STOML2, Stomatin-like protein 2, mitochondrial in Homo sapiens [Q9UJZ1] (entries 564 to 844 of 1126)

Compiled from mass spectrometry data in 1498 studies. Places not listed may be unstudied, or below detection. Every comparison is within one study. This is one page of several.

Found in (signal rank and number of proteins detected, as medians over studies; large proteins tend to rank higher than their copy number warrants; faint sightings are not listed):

  induced neurons; rank 1200 of 5900 (5 studies, 390 to 2100)
  A549 cells (Homo sapiens with Simian adenovirus Y25 with Severe acute respiratory syndrome coronavirus 2); rank 1300 of 6400 (1 study)
  epidermal keratinocytes; rank 880 of 2900 (3 studies, 570 to 1600)
  CA1 region of hippocampus; rank 1200 of 5300 (1 study)
  IMR-32 cells; rank 920 of 3200 (1 study)
  breast; rank 1300 of 5900 (3 studies, 960 to 1300)
  CCRF-CEM cells; rank 990 of 3600 (1 study)
  patient-derived glioblastoma cells; rank 1100 of 4100 (1 study)
  pancreatic islets; rank 1100 of 4700 (3 studies, 920 to 2000)
  exocrine pancreas parenchyma; rank 830 of 2500 (1 study)
  hESC-derived organoids; rank 1400 of 7200 (1 study)
  MOLT-16 cells; rank 970 of 3400 (1 study)
  ReN-derived astrocytes; rank 810 of 2300 (1 study)
  activated CD4+ T cells; rank 990 of 3400 (1 study)
  iPSC-derived cortical neurons; rank 1200 of 5500 (2 studies, 550 to 1900)
  ECRF24 cells; rank 970 of 3300 (1 study)
  pancreatic cancer cell lines; rank 1000 of 3500 (1 study)
  LOUCY cells; rank 1000 of 3600 (1 study)
  luminal progenitor cells; rank 1300 of 5800 (1 study)
  CD8+ T cells; rank 820 of 2400 (4 studies, 450 to 1200)
  right atrial appendage; rank 1100 of 3900 (1 study)
  HFFF-TERT fibroblasts (Homo sapiens with Human betaherpesvirus 5); rank 1400 of 7000 (2 studies, 490 to 2300)
  pluripotent stem cell-derived neurons; rank 1100 of 4100 (1 study)
  premotor cortex; rank 1000 of 3700 (1 study)
  ileum; rank 1000 of 3500 (1 study)
  HaCaT cells; rank 970 of 3200 (8 studies, middle half 910 to 1500)
  THP-1 macrophages; rank 1100 of 4000 (10 studies, middle half 810 to 1300)
  EBC-1 cells; rank 1200 of 5000 (2 studies, 680 to 1700)
  ovarian carcinoma; rank 1100 of 4400 (1 study)
  KARPAS-45 cells; rank 990 of 3400 (1 study)
  HFFF2 cells (Homo sapiens with Human betaherpesvirus 5); rank 1400 of 6800 (1 study)
  HMEC-1 cells; rank 990 of 3300 (1 study)
  monocytes; rank 920 of 2900 (4 studies, 750 to 1600)
  iPSC-derived microglia; rank 1200 of 4800 (4 studies, 1100 to 3700)
  UM-UC-3 cells; rank 1100 of 4100 (2 studies, 720 to 1500)
  SW48 cells; rank 1000 of 3400 (1 study)
  paraganglioma; rank 1000 of 3500 (1 study)
  HK-2 cells (Homo sapiens with Severe acute respiratory syndrome coronavirus 2); rank 1100 of 4300 (1 study)
  glioblastoma tumor; rank 970 of 3100 (1 study)
  prostate tumor xenograft; rank 670 of 1500 (1 study)
  bone marrow mesenchymal progenitor cells; rank 1000 of 3500 (1 study)
  HLE-B3 cells; rank 1200 of 4600 (1 study)
  cartilage chondrocytes; rank 970 of 3100 (1 study)
  ABC-1 cells; rank 1000 of 3300 (1 study)
  carotid atherosclerotic plaque; rank 1200 of 4400 (1 study)
  placental villi (Homo sapiens with Zika virus); rank 990 of 3200 (1 study)
  pelvis; rank 1300 of 5400 (1 study)
  THP-1 cells (Homo sapiens with Mycobacterium marinum); rank 970 of 3100 (1 study)
  RPTEC/TERT1 cells; rank 1000 of 3300 (2 studies, 800 to 1200)
  AsPC-1 cells; rank 1100 of 4000 (3 studies, 1100 to 1200)
  triple-negative breast cancer cells; rank 840 of 2300 (1 study)
  HPB-ALL cells; rank 1000 of 3200 (1 study)
  iPSC-derived neural cells; rank 1600 of 8300 (1 study)
  RCC4 cells; rank 1400 of 6300 (1 study)
  small intestine epithelium; rank 530 of 890 (1 study)
  JJN-3 cells; rank 1600 of 8400 (1 study)
  bronchial epithelial cells; rank 1100 of 3700 (3 studies, 580 to 1800)
  naive B cells; rank 1000 of 3300 (2 studies, 540 to 1500)
  neural retina; rank 510 of 810 (1 study)
  iPSC-derived astrocytes (Homo sapiens with JC polyomavirus); rank 1600 of 7600 (1 study)
  iPSC-derived midbrain dopaminergic neurons; rank 1500 of 6800 (2 studies, 1100 to 1800)
  temporal cortex; rank 1200 of 4800 (2 studies, 940 to 1500)
  HepaRG cells; rank 840 of 2200 (3 studies, 710 to 1200)
  RC-K8 cells; rank 1600 of 7800 (1 study)
  cerebral cortex; rank 1300 of 5500 (5 studies, 880 to 2200)
  bone marrow; rank 1100 of 3800 (2 studies, 950 to 1300)
  sensorimotor cortex; rank 1000 of 3200 (1 study)
  ACHN cells; rank 1100 of 3400 (1 study)
  SUIT-2 cells; rank 880 of 2300 (2 studies, 690 to 1100)
  sperm; rank 930 of 2600 (9 studies, middle half 830 to 1000)
  amygdala; rank 760 of 1700 (1 study)
  perirhinal cortex; rank 1300 of 4900 (1 study)
  placental villi; rank 1100 of 3200 (1 study)
  mitral valve; rank 1000 of 3000 (1 study)
  gingival fibroblasts (Homo sapiens with Human alphaherpesvirus 1); rank 1300 of 5200 (1 study)
  RPE1 cells; rank 1000 of 3000 (5 studies, 500 to 3100)
  melanoma; rank 1500 of 6100 (2 studies, 1400 to 1500)
  medulloblastoma; rank 1600 of 7700 (2 studies, 650 to 2600)
  PNT1A cells; rank 1400 of 5300 (1 study)
  HSB-2 cells; rank 1100 of 3300 (1 study)
  myoblasts (Homo sapiens with Zika virus); rank 1100 of 3300 (1 study)
  MEL202 R625G-DEG cells; rank 1700 of 7900 (1 study)
  esophageal epithelium; rank 940 of 2500 (1 study)
  CD8+ T cell clones; rank 1000 of 2800 (1 study)
  dental pulp; rank 560 of 870 (1 study)
  memory T cells; rank 1400 of 5500 (1 study)
  monocytes (Homo sapiens with Zika virus); rank 1000 of 2800 (1 study)
  coronary artery smooth muscle cells; rank 1100 of 3600 (2 studies, 980 to 1300)
  foreskin fibroblasts; rank 1000 of 3000 (3 studies, 820 to 1400)
  HPAC cells; rank 930 of 2400 (3 studies, 560 to 940)
  ALL-SIL cells; rank 1100 of 3300 (1 study)
  dental pulp stem cells; rank 1300 of 4400 (1 study)
  induced regulatory T cells; rank 1100 of 3500 (1 study)
  BPH1 cells; rank 760 of 1600 (1 study)
  bone marrow stromal stem cells; rank 1200 of 3700 (1 study)
  lung airway cells; rank 750 of 1500 (1 study)
  podocytes; rank 1000 of 2700 (2 studies, 950 to 1100)
  cerebellum; rank 1200 of 3700 (5 studies, 700 to 2100)
  diffuse intrinsic pontine glioma cells; rank 990 of 2600 (1 study)
  subcutaneous adipose tissue; rank 1200 of 3900 (3 studies, 1200 to 2500)
  JSQ-3 cells; rank 1100 of 3300 (1 study)
  neuroepithelial stem cells; rank 1100 of 3200 (1 study)
  peripheral blood mononuclear cells; rank 1500 of 5900 (5 studies, 810 to 1700)
  SU-DIPGXIII cells; rank 1000 of 2600 (1 study)
  aortic smooth muscle cells; rank 1400 of 5300 (1 study)
  NCI-H929 cells; rank 1800 of 8500 (1 study)
  middle temporal gyrus; rank 1100 of 3200 (1 study)
  epidermis; rank 900 of 2100 (2 studies, 620 to 1200)
  lung adenocarcinoma cells; rank 1700 of 7100 (2 studies, 1300 to 2100)
  maternal-fetal contact region; rank 690 of 1200 (1 study)
  P12-ICHIKAWA cells; rank 1100 of 3300 (1 study)
  macrophages; rank 1200 of 3600 (2 studies, 1000 to 1400)
  C3A cells; rank 1200 of 3400 (1 study)
  retina; rank 1300 of 4100 (2 studies, 1200 to 1300)
  aortic valve; rank 1200 of 3800 (1 study)
  MRC-5 cells (Homo sapiens with Simian adenovirus Y25 with Severe acute respiratory syndrome coronavirus 2); rank 1500 of 5900 (1 study)
  olfactory bulb; rank 1000 of 2700 (1 study)
  urinary bladder; rank 1400 of 4600 (1 study)
  NCH82 cells; rank 1000 of 2600 (1 study)
  low-grade serous ovarian carcinoma cell lines; rank 1500 of 5500 (1 study)
  cardiac fibroblasts; rank 1100 of 3200 (2 studies, 960 to 1300)
  pancreatic tumor epithelium; rank 1100 of 3200 (1 study)
  hippocampus; rank 1300 of 4100 (4 studies, 1200 to 1400)
  epidermis of skin equivalent; rank 1200 of 3700 (1 study)
  left atrial appendage; rank 950 of 2200 (1 study)
  OCI-Ly1 cells; rank 1800 of 7900 (1 study)
  differentiated SH-SY5Y cells; rank 750 of 1300 (1 study)
  LNCaP-abl cells; rank 890 of 1900 (1 study)
  RT-112 cells; rank 1000 of 2600 (2 studies, 400 to 1700)
  NCI-H1568 cells; rank 1700 of 7200 (1 study)
  muscle-tendon tissue; rank 1100 of 3000 (1 study)
  oral squamous cell carcinoma tissue; rank 860 of 1700 (1 study)
  prostate; rank 1000 of 2500 (3 studies, 690 to 1200)
  iPSC-derived macrophages; rank 1400 of 4500 (4 studies, 330 to 1700)
  osteoblasts; rank 1800 of 7100 (1 study)
  embryoid bodies; rank 1800 of 7200 (1 study)
  myoblasts; rank 1200 of 3400 (1 study)
  HFF-1 cells (Homo sapiens with Monkeypox virus); rank 1200 of 3000 (1 study)
  regulatory T cells; rank 1200 of 3100 (1 study)
  pancreatic tumor; rank 1500 of 5100 (4 studies, 1100 to 1600)
  occipital cortex; rank 1300 of 3800 (1 study)
  SK-BR-3 cells; rank 1600 of 5600 (3 studies, 830 to 2200)
  HFFF2 cells; rank 1700 of 6700 (1 study)
  stem cell-derived cardiomyocyte aggregates; rank 1300 of 4000 (1 study)
  CD3+ T cells; rank 1200 of 3100 (1 study)
  high-grade glioma; rank 1200 of 3500 (2 studies, 940 to 1600)
  frontal lobe; rank 1200 of 3000 (1 study)
  PL45 cells; rank 1100 of 2500 (1 study)
  HPNE cells; rank 1500 of 4900 (1 study)
  trigeminal ganglion; rank 1000 of 2300 (1 study)
  dentate gyrus; rank 1500 of 4900 (1 study)
  epithelium overlying fibroblastic foci; rank 1100 of 2500 (1 study)
  double-positive cells; rank 1600 of 5800 (1 study)
  CFPAC-1 cells; rank 1000 of 2200 (2 studies, 880 to 1200)
  liver microtissues; rank 790 of 1300 (1 study)
  embryo; rank 760 of 1200 (1 study)
  Burkitt lymphoma tumor; rank 1500 of 4900 (1 study)
  fibroblasts (Homo sapiens with human cytomegalovirus); rank 1800 of 6600 (1 study)
  skeletal muscle fibers; rank 1000 of 2100 (6 studies, 760 to 1600)
  skeletal muscle; rank 1100 of 2600 (12 studies, middle half 990 to 1400)
  intestine; rank 1100 of 2600 (1 study)
  HPAF-II cells; rank 1100 of 2700 (3 studies, 1000 to 1300)
  lung; rank 1400 of 4000 (8 studies, middle half 750 to 1600)
  Caki-2 cells; rank 1300 of 3300 (1 study)
  conventional CD4+ T cells; rank 1200 of 3000 (1 study)
  mature monocyte-derived dendritic cells; rank 1400 of 3800 (1 study)
  temporal lobe; rank 1400 of 3800 (1 study)
  monocyte-derived macrophages; rank 1600 of 5000 (8 studies, middle half 1300 to 1700)
  tubulointerstitium; rank 810 of 1300 (1 study)
  PC-3 and PC-3M cells; rank 1200 of 2600 (1 study)
  choroid plexus organoids; rank 1800 of 6300 (1 study)
  hippocampal graft (Homo sapiens with Mus musculus); rank 2000 of 7600 (1 study)
  endometrial organoids; rank 740 of 1100 (1 study)
  GSC456 glioblastoma stem cells; rank 1900 of 7000 (1 study)
  carotid artery; rank 1100 of 2200 (1 study)
  iPSC-derived myoblasts; rank 1700 of 5700 (1 study)
  blood platelets; rank 1200 of 2600 (4 studies, 1100 to 1500)
  iPSC-derived retinal pigment epithelium; rank 2000 of 7600 (1 study)
  SQ20B cells; rank 1300 of 3200 (1 study)
  neurons; rank 1800 of 5800 (1 study)
  Ramos cells; rank 1600 of 4500 (5 studies, 880 to 3200)
  ARPE-19 cells; rank 1900 of 6600 (2 studies, 1800 to 2000)
  meningioma; rank 930 of 1600 (2 studies, 650 to 1200)
  mammary xenograft tumor (Homo sapiens with Mus musculus); rank 2100 of 8100 (1 study)
  mature monocyte-derived dendritic cells (Homo sapiens with human herpesvirus 1); rank 1400 of 3800 (1 study)
  B cells; rank 1300 of 2900 (3 studies, 480 to 1600)
  H226 cells; rank 1300 of 3100 (1 study)
  glomerulus; rank 1300 of 2900 (2 studies, 1100 to 1500)
  Capan-2 cells; rank 1200 of 2400 (3 studies, 900 to 1900)
  MDA-MB-231-LM2 cells; rank 1800 of 5600 (1 study)
  HaCaT cells (Homo sapiens with Human alphaherpesvirus 1); rank 1800 of 5800 (1 study)
  meibomian gland carcinoma cells; rank 1500 of 3800 (1 study)
  monocyte-derived mature dendritic cells (Homo sapiens with Human alphaherpesvirus 2); rank 1500 of 3900 (1 study)
  monocyte-derived mature dendritic cells; rank 1500 of 3900 (1 study)
  intervertebral disc (Homo sapiens with Mycobacterium tuberculosis); rank 890 of 1400 (1 study)
  thyroid; rank 1100 of 1900 (3 studies, 1000 to 1100)
  monocyte-derived mature dendritic cells (Homo sapiens with Human alphaherpesvirus 1); rank 1500 of 3900 (1 study)
  brainstem; rank 1500 of 4000 (1 study)
  synovial membrane; rank 2000 of 7000 (1 study)
  glomeruli; rank 1500 of 4000 (2 studies, 1100 to 2000)
  metastatic tumor; rank 1100 of 2100 (1 study)
  MRC-5 cells; rank 1700 of 4700 (2 studies, 1600 to 1700)
  mature monocyte-derived dendritic cells (Homo sapiens with human herpesvirus 2); rank 1500 of 3800 (1 study)
  SCC61 cells; rank 1400 of 3300 (1 study)
  fibroblasts; rank 1900 of 5700 (6 studies, 400 to 3300)
  peripheral blood leukocytes; rank 1600 of 4100 (1 study)
  lymphoma cell lines; rank 2400 of 9100 (1 study)
  blood; rank 1400 of 3400 (1 study)
  SUP-T1 cells; rank 1300 of 2700 (2 studies, 1200 to 1400)
  parietal cortex; rank 1500 of 3700 (1 study)
  femoral artery; rank 1500 of 3600 (1 study)
  naive T cells; rank 1800 of 5400 (1 study)
  motor cortex; rank 1400 of 3000 (1 study)
  amnion; rank 1200 of 2100 (1 study)
  ventricular zone; rank 1300 of 2600 (1 study)
  white matter; rank 1500 of 3600 (3 studies, 1100 to 2000)
  cerebellar cortex; rank 980 of 1500 (1 study)
  anterior lens capsule; rank 1900 of 5500 (1 study)
  bronchial epithelial cells (Homo sapiens with Severe acute respiratory syndrome-related coronavirus); rank 1900 of 5400 (1 study)
  pancreatic ductal adenocarcinoma xenograft (Homo sapiens with Mus musculus); rank 1300 of 2800 (1 study)
  bronchial epithelial cells (Homo sapiens with Severe acute respiratory syndrome coronavirus 2); rank 1900 of 5400 (1 study)
  CD4+CCR6+ T cells; rank 1800 of 5000 (1 study)
  KM12L4a cells; rank 1900 of 5600 (1 study)
  pelvis bone marrow; rank 1900 of 5500 (1 study)
  cervical squamous cell carcinoma cells; rank 2100 of 6300 (1 study)
  sonicate fluid; rank 1400 of 2700 (1 study)
  placenta; rank 1300 of 2500 (1 study)
  kidney organoids; rank 1600 of 3800 (2 studies, 1300 to 2000)
  MO3.13 cells; rank 1200 of 2000 (3 studies, 1100 to 1300)
  melanoma tumor; rank 1400 of 2700 (1 study)
  SeAx cells; rank 1600 of 3500 (1 study)
  skin; rank 1600 of 3600 (8 studies, middle half 1300 to 2000)
  platelets; rank 1500 of 3100 (5 studies, 950 to 2200)
  gastric tumor tissue immune cells; rank 1100 of 1600 (1 study)
  gastric tumor stroma; rank 1100 of 1500 (1 study)
  thymus; rank 1500 of 3100 (1 study)
  lymph node; rank 1200 of 2000 (1 study)
  SW1990 cells; rank 2300 of 7000 (1 study)
  umbilical cord blood; rank 1300 of 2200 (1 study)
  3D bone model; rank 1600 of 3300 (1 study)
  vertebra bone marrow; rank 2100 of 5400 (1 study)
  circulating osteoprogenitor cells; rank 1500 of 2900 (1 study)
  LN-18 cells; rank 1300 of 2300 (1 study)
  fibroblastic foci; rank 1500 of 2700 (1 study)
  H1792 cells; rank 1500 of 2900 (1 study)
  RD cells (Homo sapiens with Enterovirus A71); rank 1500 of 2600 (1 study)
  medulloblastoma tumor; rank 2700 of 8300 (1 study)
  metastatic pancreatic ductal adenocarcinoma tumor; rank 2500 of 7000 (1 study)
  frontal cortex; rank 1900 of 3900 (4 studies, 870 to 3300)
  SiHa cells (Homo sapiens with Human papillomavirus type 16); rank 1900 of 3900 (1 study)
  visceral adipose tissue; rank 1400 of 2400 (2 studies, 1200 to 1700)
  HFFF-TERT fibroblasts; rank 2500 of 6900 (2 studies, 2100 to 2900)
  thoracic aorta; rank 2500 of 6800 (1 study)
  ACH-3P cells; rank 1500 of 2600 (1 study)
  medulla oblongata; rank 1600 of 2900 (1 study)
  Purkinje cells; rank 1800 of 3400 (1 study)
  gingival crevicular fluid (Homo sapiens with microbial community); rank 1500 of 2500 (1 study)
  cultured adipocytes; rank 2400 of 6000 (1 study)
  meninges; rank 1600 of 2800 (2 studies)
  HCCLM3 cells; rank 2400 of 5800 (1 study)
  HFFF-TERT fibroblasts (Homo sapiens with Vaccinia virus); rank 2700 of 6900 (2 studies, 2300 to 3000)
  T2 cells; rank 2200 of 4700 (1 study)
  stratum corneum; rank 1900 of 3500 (1 study)
  neutrophils; rank 1800 of 3100 (4 studies, 1600 to 2600)
  THP-1 macrophages (Homo sapiens with Vaccinia virus); rank 2700 of 7200 (1 study)
  cortical plate; rank 1600 of 2600 (1 study)
  fibroblasts (Homo sapiens with Murine respirovirus); rank 2800 of 7300 (1 study)
  thrombus; rank 1600 of 2300 (1 study)
  WI-38 cells; rank 1600 of 2500 (1 study)
  fibroblasts (Homo sapiens with Human betaherpesvirus 5); rank 2800 of 6900 (1 study)
  blood neutrophils; rank 2100 of 4000 (7 studies, 350 to 2600)
  olfactory mucosa; rank 2000 of 3300 (1 study)
  LM2 cells; rank 3000 of 7400 (1 study)
  HFFF-TERT fibroblasts (Homo sapiens with human cytomegalovirus); rank 2700 of 5800 (1 study)
  oral squamous cell carcinoma; rank 2800 of 4600 (1 study)
  skull bone marrow; rank 2800 of 4300 (1 study)

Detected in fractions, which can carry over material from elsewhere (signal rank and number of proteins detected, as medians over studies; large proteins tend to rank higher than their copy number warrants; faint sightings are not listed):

  K562 cells, SMA-resistant membranes; rank 1 of 710 (1 study)
  Jurkat cells, SMA-resistant membranes; rank 2 of 1500 (1 study)
  MCF-12F cells, mitochondria; rank 5 of 2100 (1 study)
  HL-60 cells, SMA-resistant membranes; rank 7 of 1400 (1 study)
  MDA-MB-231 cells, mitochondria; rank 17 of 2100 (1 study)